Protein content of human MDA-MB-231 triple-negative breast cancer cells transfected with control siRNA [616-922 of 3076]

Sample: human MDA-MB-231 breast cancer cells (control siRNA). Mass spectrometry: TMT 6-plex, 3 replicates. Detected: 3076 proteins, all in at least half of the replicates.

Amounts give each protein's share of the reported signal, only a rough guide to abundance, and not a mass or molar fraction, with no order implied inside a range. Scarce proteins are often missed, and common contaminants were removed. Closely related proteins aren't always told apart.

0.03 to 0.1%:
• ABCF1
• AGPS
• AKAP12
• ANLN
• ANP32A
• ANXA11
• APEH
• APEX1
• ARF4
• ARPC4
• ATP5F1C
• ATP5PB
• ATP5PO
• ATP6V1B2
• BSG
• C1QBP
• CAPG
• CAPZA1
• CAST
• CBX3
• CCN1
• CDV3
• CHD4
• CKB
• CLTA
• COX4I1
• CPNE3
• CSNK2B
• CYFIP1
• DBNL
• DCTN1
• DDT
• DDX1
• DENR
• DLD
• DSTN
• DYNC1I2
• EHD4
• EIF2B1
• EIF3D
• EIF5
• EIF6
• ELOC
• F3
• FAM120A
• FAM3C
• FKBP3
• FLII
• GFPT1
• GNAI2
• GNL3
• GOT1
• GSPT1
• GSS
• H2AZ2/H2AZ1
• HDAC2
• HEBP1
• HLA-DRA
• HM13
• HNRNPA0
• HNRNPAB
• HPRT1
• HSD17B11
• HSDL2
• IDE
• IGF2R
• IKBIP
• IPO7
• LARP4B
• LETM1
• LMAN1
• LMAN2
• LSM6
• MACF1
• MAGED2
• MANF
• MAP2K3
• MCM5
• MYBBP1A
• NAPA
• NAT10
• NEDD8
• NMT1
• NOP2
• PABPC4
• PAFAH1B1
• PALM2AKAP2
• PBDC1
• PC
• PDAP1
• PDHB
• PDLIM1
• PDLIM5
• PFDN2
• PGD
• PLAA
• PNN
• PRMT5
• PRPS1
• PSAT1
• PSMB2
• PSMB3
• PSMB7
• PTPN11
• PUF60
• PYGL
• RAB14
• RAB8A
• REEP5
• RHEB
• RNPEP
• RPL27A
• RPS10/RPS10P5
• RPS27/RPS27L
• RSL1D1
• RTCB
• RTN4
• S100A13
• SDHB
• SEC23B
• SEC24C
• SEC61A1
• SEC61B
• SEPTIN11
• SERPINB2
• SF3B2
• SFXN1
• SLC25A6/SLC25A4
• SLC3A2
• SMC4
• SRP14
• SRP68
• SRSF3
• SSR1
• STK10
• STT3A
• SUGT1
• TCOF1
• TFAM
• TFG
• THOP1
• TIMM13
• TMED10
• TPM2
• U2AF1/U2AF1L4
• U2AF2
• UBE2V1
• USP14
• VAPA
• VASP
• VAT1
• VBP1
• VPS35
• XPO1
• XRN2
• YTHDF2
• ZMPSTE24

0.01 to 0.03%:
• ACO2
• ACOT9
• AFG3L2
• AK2
• AP3D1
• API5
• ARHGAP1
• ARHGDIB
• ARPC1B
• ASPH
• ATL3
• ATP1B1
• ATP6V1A
• ATXN2L
• B2M
• BOP1
• BPNT1
• BTF3
• CALB2
• CALD1
• CAPNS1
• CAVIN1
• CCAR1
• CCAR2
• CCDC124
• CDCP1
• CHMP4B
• CISD2
• CLIC4
• CLIP1
• CNBP
• CORO1B
• CRK
• CSRP1
• CSTB
• CTNND1
• CUL2
• CUL4B
• CYB5R3
• CYRIB
• DDAH1
• DDX6
• DNAJB11
• DNMT1
• DTYMK
• ECHS1
• EDC4
• EEA1
• EIF3G
• EIF3J
• EIF4E
• ERP44
• ETFA
• ETFB
• FDPS
• FXR1
• G3BP2
• GDI1
• GLG1
• GMFB
• GNG12
• GRB2
• GRPEL1
• H1-0
• HGS
• HNRNPDL
• HNRNPUL2
• HSD17B10
• IARS2
• IMPA1
• ITPR3
• JPT1
• JPT2
• KPNA6
• LARP1
• MARS1
• MCM4
• MCM7
• MCTS1
• MGST1
• MT2A/MT1G/MT1M
• MTA2
• MTDH
• NAA10
• NAA50
• NIT2
• NNT
• NOMO1/NOMO3
• NSFL1C
• NSUN2
• NUDCD1
• NUDT21
• NUDT5
• NUTF2
• OGDH
• PCNP
• PDLIM7
• PFDN5
• PFDN6
• PICALM
• PLIN2
• PODXL
• PPP1CA
• PPP1R18
• PPP2CA
• PRDX3
• PRKCA
• PRRC2A
• PSME1
• RAB10
• RANBP2
• RPL36AL
• RPN2
• RPS14
• RPS24
• RPS28
• RPS29
• RTRAF
• SAMHD1
• SAP18
• SARNP
• SCCPDH
• SCP2
• SDHA
• SEC31A
• SF3A1
• SGTA
• SLC25A11
• SORD
• SRSF2
• SSRP1
• STAU1
• SWAP70
• TECR
• TMCO1
• TNKS1BP1
• TPT1
• TRA2B
• TXLNA
• UAP1
• UBA2
• UBE2C
• UBE2K
• UBE2Z
• UBXN1
• UFD1
• VDAC3
• XPO5
• ZNF598
• ZNF638